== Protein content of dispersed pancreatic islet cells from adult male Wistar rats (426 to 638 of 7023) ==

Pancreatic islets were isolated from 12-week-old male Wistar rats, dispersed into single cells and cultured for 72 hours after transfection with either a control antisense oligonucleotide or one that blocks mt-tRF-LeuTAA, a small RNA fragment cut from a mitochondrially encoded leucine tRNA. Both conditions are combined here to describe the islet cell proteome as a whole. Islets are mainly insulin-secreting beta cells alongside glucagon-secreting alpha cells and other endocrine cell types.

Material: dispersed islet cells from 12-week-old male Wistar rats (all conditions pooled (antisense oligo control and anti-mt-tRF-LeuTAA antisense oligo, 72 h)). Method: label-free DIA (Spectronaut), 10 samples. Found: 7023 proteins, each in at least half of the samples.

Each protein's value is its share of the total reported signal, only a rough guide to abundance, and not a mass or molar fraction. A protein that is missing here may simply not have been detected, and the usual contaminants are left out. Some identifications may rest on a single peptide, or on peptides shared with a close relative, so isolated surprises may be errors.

* Ddx39b | 490 ppm
* Rps5 | 490 ppm
* Ampd2 | 490 ppm
* Mia3 | 480 ppm
* Pgm1 | 480 ppm
* Eci1 | 480 ppm
* Atp5pb | 480 ppm
* Msn | 480 ppm
* Myl12b | 470 ppm
* Chga | 470 ppm
* Pcbd1 | 470 ppm
* Rab2a | 470 ppm
* Sec13 | 470 ppm
* Gc | 470 ppm
* Rps21 | 470 ppm
* Pls1 | 470 ppm
* Ass1 | 470 ppm
* Psmd1 | 470 ppm
* Eif4g1 | 460 ppm
* Rps15a | 460 ppm
* Asns | 460 ppm
* Acaa1a | 460 ppm
* Macf1 | 460 ppm
* Scp2 | 460 ppm
* Nars | 460 ppm
* Rpl5 | 460 ppm
* Ap2a2 | 460 ppm
* Gnao1 | 460 ppm
* Aco1 | 460 ppm
* Pgls | 450 ppm
* Dctn2 | 450 ppm
* Ldha | 450 ppm
* Hexb | 450 ppm
* Ufl1 | 450 ppm
* Rps20 | 450 ppm
* Atp5f1c | 450 ppm
* Rars1 | 450 ppm
* Prkar1a | 450 ppm
* Rpl11 | 450 ppm
* Oxct1 | 450 ppm
* Sec22b | 440 ppm
* Cmas | 440 ppm
* Ktn1 | 440 ppm
* Serpina3n | 440 ppm
* Slc7a2 | 440 ppm
* Scg5 | 440 ppm
* Ero1a | 440 ppm
* Pdhb | 440 ppm
* Lmnb1 | 430 ppm
* Suox | 430 ppm
* Itgb1 | 430 ppm
* Reep5 | 430 ppm
* Dctn1 | 430 ppm
* Lamp2 | 430 ppm
* Gnb2 | 430 ppm
* Kif5b | 430 ppm
* Rpl27 | 420 ppm
* Rps13 | 420 ppm
* Acaa2 | 420 ppm
* Sar1a | 420 ppm
* Pdxk | 420 ppm
* Aldh7a1 | 420 ppm
* Ndufv1 | 420 ppm
* Gspt1 | 420 ppm
* Rps11 | 420 ppm
* Dlat | 420 ppm
* RT1-A2 | 420 ppm
* Trap1 | 420 ppm
* C3 | 410 ppm
* Rpl13a | 410 ppm
* Glul | 410 ppm
* Psmc2 | 410 ppm
* Plxnb2 | 410 ppm
* Cct4 | 410 ppm
* Serpinh1 | 410 ppm
* Ptprn | 410 ppm
* Pfkfb2 | 410 ppm
* Sfpq | 410 ppm
* Snrnp200 | 410 ppm
* Rnpep | 410 ppm
* Cttn | 400 ppm
* Rac1 | 400 ppm
* Cndp2 | 400 ppm
* Farsb | 400 ppm
* Psmd6 | 400 ppm
* Ckap4 | 400 ppm
* Prpf8 | 400 ppm
* Rpl9 | 400 ppm
* Hp1bp3 | 390 ppm
* Golga4 | 390 ppm
* Rpl14 | 390 ppm
* Gns | 390 ppm
* Tpt1 | 390 ppm
* Psmb2 | 390 ppm
* Abhd14b | 390 ppm
* Pcyox1 | 390 ppm
* Prdx6 | 390 ppm
* LOC100912604 | 390 ppm
* Srp68 | 390 ppm
* Stat1 | 380 ppm
* Ctsa | 380 ppm
* Usp14 | 380 ppm
* Twf1 | 380 ppm
* Rab10 | 380 ppm
* Eif2s3 | 380 ppm
* H3-3b | 380 ppm
* Rpl31 | 380 ppm
* LOC100360647 | 380 ppm
* Taldo1 | 380 ppm
* Sccpdh | 380 ppm
* Pitrm1 | 380 ppm
* Gls | 380 ppm
* Tm9sf4 | 380 ppm
* Aldh9a1 | 380 ppm
* Srp54 | 380 ppm
* Suclg2 | 380 ppm
* Sphkap | 380 ppm
* Anxa11 | 370 ppm
* Qars1 | 370 ppm
* Eif3b | 370 ppm
* Pklr | 370 ppm
* Npm1 | 370 ppm
* Ywhaq | 370 ppm
* Ranbp2 | 370 ppm
* Man2b1 | 370 ppm
* Atp5f1d | 370 ppm
* Pak2 | 370 ppm
* Shmt2 | 370 ppm
* Lasp1 | 370 ppm
* Kif5c | 360 ppm
* Isyna1 | 360 ppm
* Cad | 360 ppm
* Cyc1 | 350 ppm
* Numa1 | 350 ppm
* Hnrnpul2 | 350 ppm
* LOC100912618 | 350 ppm
* Trip11 | 350 ppm
* Ppp1cc | 350 ppm
* Ndufv2 | 350 ppm
* Tpd52 | 350 ppm
* Alg2 | 350 ppm
* Mlec | 350 ppm
* Sec16a | 350 ppm
* Rpl19 | 350 ppm
* Pmm2 | 350 ppm
* Actr1a | 350 ppm
* Rps27 | 350 ppm
* Mtch2 | 340 ppm
* Usp9x | 340 ppm
* Cox5a | 340 ppm
* Arfgap3 | 340 ppm
* Esyt1 | 340 ppm
* Afg3l2 | 340 ppm
* Nomo1 | 340 ppm
* Sec23ip | 340 ppm
* Ddc | 340 ppm
* Utrn | 340 ppm
* Cpq | 340 ppm
* Golgin A3 (D3ZLD5) | 340 ppm
* Gmppb | 340 ppm
* Gbf1 | 340 ppm
* Hnrnpab | 340 ppm
* Tm9sf3 | 340 ppm
* Acp3 | 340 ppm
* Vwa5b2 | 340 ppm
* Hsd17b4 | 340 ppm
* Eif3f | 330 ppm
* Cltb | 330 ppm
* Acp1 | 330 ppm
* Atp5pf | 330 ppm
* Rps10 | 330 ppm
* Sec23a | 330 ppm
* Kars1 | 330 ppm
* Nsfl1c | 330 ppm
* Ckb | 330 ppm
* Rab27a | 330 ppm
* Cpe | 330 ppm
* Hint2 | 330 ppm
* Ppa1 | 320 ppm
* Arf3 | 320 ppm
* Cacna2d1 | 320 ppm
* Gstp1 | 320 ppm
* Get3 | 320 ppm
* Coil | 320 ppm
* Psmd4 | 320 ppm
* H2az1 | 320 ppm
* Ywhah | 320 ppm
* Aldh3a2 | 320 ppm
* Dpp3 | 320 ppm
* Rpl10 | 310 ppm
* Cyb5a | 310 ppm
* Psmd5 | 310 ppm
* Map1a | 310 ppm
* Ak2 | 310 ppm
* Atp5me | 310 ppm
* Tpr | 310 ppm
* Ddb1 | 310 ppm
* Pa2g4 | 310 ppm
* Rps17 | 310 ppm
* Dars1 | 310 ppm
* Bag6 | 310 ppm
* Hsph1 | 310 ppm
* Ptpn6 | 310 ppm
* Rpl24 | 310 ppm
* Stt3a | 310 ppm
* Tuba1a | 310 ppm
* Xpnpep1 | 310 ppm
* Atp13a1 | 300 ppm
* Myo5a | 300 ppm
* Hprt1 | 300 ppm
* Rtraf | 300 ppm
* Rdx | 300 ppm
* Rtn4 | 300 ppm